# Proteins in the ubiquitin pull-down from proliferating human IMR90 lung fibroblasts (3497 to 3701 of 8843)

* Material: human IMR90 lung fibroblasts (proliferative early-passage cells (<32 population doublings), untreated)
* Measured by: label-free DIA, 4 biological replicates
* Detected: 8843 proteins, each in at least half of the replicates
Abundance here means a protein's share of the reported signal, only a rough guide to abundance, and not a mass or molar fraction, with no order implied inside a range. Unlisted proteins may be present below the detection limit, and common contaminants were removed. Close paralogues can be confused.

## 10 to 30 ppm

| gene | protein |
| --- | --- |
| ABLIM3 | Actin-binding LIM protein 3 |
| ADNP | Activity-dependent neuroprotector homeobox protein |
| AFF3 | AF4/FMR2 family member 3 |
| AFG2A | ATPase family gene 2 protein homolog A |
| AGTRAP | Type-1 angiotensin II receptor-associated protein |
| ANKLE2 | Ankyrin repeat and LEM domain-containing protein 2 |
| ANKMY2 | Ankyrin repeat and MYND domain-containing protein 2 |
| ANKRD28 | Serine/threonine-protein phosphatase 6 regulatory ankyrin repeat subunit A |
| ANKRD46 | Ankyrin repeat domain-containing protein 46 |
| ANTXR1 | Anthrax toxin receptor 1 |
| APLP2 | Amyloid beta precursor like protein 2 |
| APOBEC3B | DNA dC->dU-editing enzyme APOBEC-3B |
| ARHGEF7 | Rho guanine nucleotide exchange factor (GEF) 7, isoform CRA_f |
| ARID5B | AT-rich interactive domain-containing protein 5B |
| ARIH1 | E3 ubiquitin-protein ligase ARIH1 |
| ARSB | Arylsulfatase B |
| AS3MT | Arsenite methyltransferase |
| ASAH1 | Acid ceramidase |
| ATG5 | Autophagy protein 5 |
| AUH | Methylglutaconyl-CoA hydratase, mitochondrial |
| BLOC1S1 | Biogenesis of lysosome-related organelles complex 1 subunit 1 |
| BOP1 | Ribosome biogenesis protein BOP1 |
| CD2AP | CD2-associated protein |
| CDC123 | Translation initiation factor eIF2 assembly protein |
| CFAP20 | Cilia- and flagella-associated protein 20 |
| CHMP2B | Charged multivesicular body protein 2b |
| CIAO1 | Probable cytosolic iron-sulfur protein assembly protein CIAO1 |
| CLPTM1L | Lipid scramblase CLPTM1L |
| CNOT7 | CCR4-NOT transcription complex subunit 7 |
| CNPY3 | Protein canopy homolog 3 |
| COG4 | Conserved oligomeric Golgi complex subunit 4 |
| COL2A1 | Collagen alpha-1(II) chain |
| COX7B | Cytochrome c oxidase subunit 7B, mitochondrial |
| CRAT | Carnitine O-acetyltransferase |
| CTIF | CBP80/20-dependent translation initiation factor |
| DCAF13 | DDB1- and CUL4-associated factor 13 |
| DDX54 | ATP-dependent RNA helicase DDX54 |
| DDX56 | Probable ATP-dependent RNA helicase DDX56 |
| DENND3 | DENN domain-containing protein 3 |
| DHX29 | ATP-dependent RNA helicase DHX29 |
| DHX38 | Pre-mRNA-splicing factor ATP-dependent RNA helicase PRP16 |
| DNAJC11 | DnaJ homolog subfamily C member 11 |
| DNTTIP2 | Deoxynucleotidyltransferase terminal-interacting protein 2 |
| EARS2 | Nondiscriminating glutamyl-tRNA synthetase EARS2, mitochondrial |
| EFL1 | Elongation factor-like GTPase 1 |
| EIF2B5 | Translation initiation factor eIF2B subunit epsilon |
| EML1 | Echinoderm microtubule-associated protein-like 1 |
| ENPP1 | Ectonucleotide pyrophosphatase/phosphodiesterase family member 1 |
| EPS15 | Epidermal growth factor receptor substrate 15 |
| ERCC6L | DNA excision repair protein ERCC-6-like |
| ETFDH | Electron transfer flavoprotein-ubiquinone oxidoreductase, mitochondrial |
| EXOSC8 | Exosome complex component RRP43 |
| FKBP14 | Peptidyl-prolyl cis-trans isomerase FKBP14 |
| FN3KRP | Ketosamine-3-kinase |
| FNTA | Protein farnesyltransferase/geranylgeranyltransferase type-1 subunit alpha |
| FTO | Alpha-ketoglutarate-dependent dioxygenase FTO |
| GADD45GIP1 | Large ribosomal subunit protein mL64 |
| GALNT6 | Polypeptide N-acetylgalactosaminyltransferase 6 |
| GIT2 | ARF GTPase-activating protein GIT2 |
| GLRX5 | Glutaredoxin-related protein 5, mitochondrial |
| GLUL | Glutamine synthetase |
| GMDS | GDP-mannose 4,6 dehydratase |
| GOLPH3L | Golgi phosphoprotein 3-like |
| GPKOW | G-patch domain and KOW motifs-containing protein |
| GPS2 | G protein pathway suppressor 2 |
| GRK2 | Beta-adrenergic receptor kinase 1 |
| HCFC2 | Host cell factor 2 |
| HLCS | Biotin--protein ligase |
| HPCAL1 | Hippocalcin-like protein 1 |
| HSPA2 | Heat shock-related 70 kDa protein 2 |
| IKBKG | NF-kappa-B essential modulator |
| INTS4 | Integrator complex subunit 4 |
| IPO8 | Importin-8 |
| IWS1 | Protein IWS1 homolog |
| JAGN1 | Protein jagunal homolog 1 |
| KCTD10 | BTB/POZ domain-containing adapter for CUL3-mediated RhoA degradation protein 3 |
| KDM3B | Lysine-specific demethylase 3B |
| KIF3B | Kinesin-like protein KIF3B |
| KLHL9 | Kelch-like protein 9 |
| LAMTOR5 | Ragulator complex protein LAMTOR5 |
| LCMT1 | Leucine carboxyl methyltransferase 1 |
| LEMD2 | LEM domain-containing protein 2 |
| LGALS3BP | Galectin-3-binding protein |
| LPCAT2 | Lysophosphatidylcholine acyltransferase 2 |
| LSM7 | U6 snRNA-associated Sm-like protein LSm7 |
| LTV1 | Protein LTV1 homolog |
| LZIC | Protein LZIC |
| MED16 | Mediator of RNA polymerase II transcription subunit 16 |
| MEST | Mesoderm-specific transcript homolog protein |
| MFN2 | Mitofusin-2 |
| MIPEP | Mitochondrial intermediate peptidase |
| MMUT | Methylmalonyl-CoA mutase, mitochondrial |
| MRPL18 | Large ribosomal subunit protein uL18m |
| MRPL4 | Large ribosomal subunit protein uL4m |
| MRPL40 | Large ribosomal subunit protein mL40 |
| MRPL41 | Large ribosomal subunit protein mL41 |
| MRPL57 | Large ribosomal subunit protein mL63 |
| MRPS18B | Small ribosomal subunit protein mS40 |
| MRPS28 | Small ribosomal subunit protein bS1m |
| MRPS7 | Small ribosomal subunit protein uS7m |
| MSRA | Mitochondrial peptide methionine sulfoxide reductase |
| MSRB3 | Methionine-R-sulfoxide reductase B3 |
| MTA1 | Metastasis-associated protein MTA1 |
| MTIF2 | Translation initiation factor IF-2, mitochondrial |
| MTMR12 | Myotubularin-related protein 12 |
| MYCBP | c-Myc-binding protein |
| MYD88 | Myeloid differentiation primary response protein MyD88 |
| MYL3 | Myosin light chain 3 |
| NAB2 | NGFI-A-binding protein 2 |
| NBR1 | Next to BRCA1 gene 1 protein |
| NDFIP1 | NEDD4 family-interacting protein 1 |
| NDUFB9 | NADH dehydrogenase [ubiquinone] 1 beta subcomplex subunit 9 |
| NEU1 | Sialidase-1 |
| NFKB1 | Nuclear factor NF-kappa-B p105 subunit |
| NOL7 | U3 small nucleolar RNA-associated protein NOL7 |
| NRP1 | Neuropilin-1 |
| NTAN1 | Protein N-terminal asparagine amidohydrolase |
| NUF2 | Kinetochore protein Nuf2 |
| NUMB | Protein numb homolog |
| NUP37 | Nucleoporin Nup37 |
| NUP88 | Nuclear pore complex protein Nup88 |
| OGFOD3 | 2-oxoglutarate and iron-dependent oxygenase domain-containing protein 3 |
| ORC6 | Origin recognition complex subunit 6 |
| PACSIN3 | Protein kinase C and casein kinase substrate in neurons protein 3 |
| PANK4 | 4'-phosphopantetheine phosphatase |
| PANX1 | Pannexin-1 |
| PAWR | PRKC apoptosis WT1 regulator protein |
| PDCL | Phosducin-like protein |
| PDE12 | 2',5'-phosphodiesterase 12 |
| PI4K2A | Phosphatidylinositol 4-kinase type 2-alpha |
| PIK3R4 | Phosphoinositide 3-kinase regulatory subunit 4 |
| PLEKHA5 | Pleckstrin homology domain-containing family A member 5 |
| PLEKHM2 | Pleckstrin homology domain-containing family M member 2 |
| PML | Protein PML |
| POLR1B | DNA-directed RNA polymerase I subunit RPA2 |
| POLR2A | DNA-directed RNA polymerase II subunit RPB1 |
| POLR2K | DNA-directed RNA polymerases I, II, and III subunit RPABC4 |
| POP7 | Ribonuclease P protein subunit p20 |
| PPIL3 | Peptidyl-prolyl cis-trans isomerase-like 3 |
| PREB | Guanine nucleotide-exchange factor SEC12 |
| PRKAB1 | 5'-AMP-activated protein kinase subunit beta-1 |
| PSEN1 | Presenilin-1 |
| PTPN13 | Tyrosine-protein phosphatase non-receptor type 13 |
| QSOX1 | Sulfhydryl oxidase 1 |
| RAB31 | Ras-related protein Rab-31 |
| RABAC1 | Prenylated Rab acceptor protein 1 |
| RABGAP1 | Rab GTPase-activating protein 1 |
| RABL6 | Rab-like protein 6 |
| RBM22 | Pre-mRNA-splicing factor RBM22 |
| RBM33 | RNA-binding protein 33 |
| RBM4 | RNA-binding protein 4 |
| RFC3 | Replication factor C subunit 3 |
| RFT1 | Man(5)GlcNAc(2)-PP-dolichol translocation protein RFT1 |
| RNF11 | RING finger protein 11 |
| RPAP3 | RNA polymerase II-associated protein 3 |
| RPP30 | Ribonuclease P protein subunit p30 |
| RRP9 | U3 small nucleolar RNA-interacting protein 2 |
| SDR39U1 | Epimerase family protein SDR39U1 |
| SEH1L | Nucleoporin SEH1 |
| SELENOO | Protein adenylyltransferase SelO, mitochondrial |
| SGSM3 | Small G protein signaling modulator 3 |
| SHOC2 | Leucine-rich repeat protein SHOC-2 |
| SIPA1L3 | Signal-induced proliferation-associated 1-like protein 3 |
| SKIC3 | Superkiller complex protein 3 |
| SLAIN2 | SLAIN motif-containing protein 2 |
| SLC38A1 | Sodium-coupled neutral amino acid symporter 1 |
| SLMAP | Sarcolemmal membrane-associated protein |
| SLTM | SAFB-like transcription modulator |
| SMG1 | Serine/threonine-protein kinase SMG1 |
| SMPD1 | Sphingomyelin phosphodiesterase |
| SMTN | Smoothelin |
| SNRNP27 | U4/U6.U5 small nuclear ribonucleoprotein 27 kDa protein |
| SPNS1 | Protein spinster homolog 1 |
| SPR | Sepiapterin reductase |
| SRBD1 | S1 RNA-binding domain-containing protein 1 |
| STARD3NL | STARD3 N-terminal-like protein |
| STRN | Striatin |
| TAOK3 | Serine/threonine-protein kinase TAO3 |
| TARS3 | Threonine--tRNA ligase 2, cytoplasmic |
| TBP | TATA-box-binding protein |
| TBX2 | T-box transcription factor TBX2 |
| TFAM | Transcription factor A, mitochondrial |
| TGFBI | Transforming growth factor-beta-induced protein ig-h3 |
| TMA16 | Translation machinery-associated protein 16 |
| TMBIM1 | Protein lifeguard 3 |
| TMBIM6 | Bax inhibitor 1 |
| TMEM70 | Transmembrane protein 70, mitochondrial |
| TMSB4X | Thymosin beta-4 |
| TRANK1 | Tetratricopeptide repeat and ankyrin repeat containing 1 |
| TRAPPC11 | Trafficking protein particle complex subunit 11 |
| TRIM16 | Tripartite motif-containing protein 16 |
| TRUB1 | Pseudouridylate synthase TRUB1 |
| TSPAN14 | Tetraspanin-14 |
| TWIST2 | Twist-related protein 2 |
| TXN2 | Thioredoxin, mitochondrial |
| UBE2A | Ubiquitin conjugating enzyme E2 A |
| UBE2G2 | Ubiquitin-conjugating enzyme E2 G2 |
| UBE4B | Ubiquitin conjugation factor E4 B |
| UCK2 | Uridine-cytidine kinase 2 |
| VIRMA | Protein virilizer homolog |
| VPS26C | Vacuolar protein sorting-associated protein 26C |
| WDR3 | WD repeat-containing protein 3 |
| WDR37 | WD repeat-containing protein 37 |
| ZMAT2 | Zinc finger matrin-type protein 2 |
| ZSWIM8 | Zinc finger SWIM domain-containing protein 8 |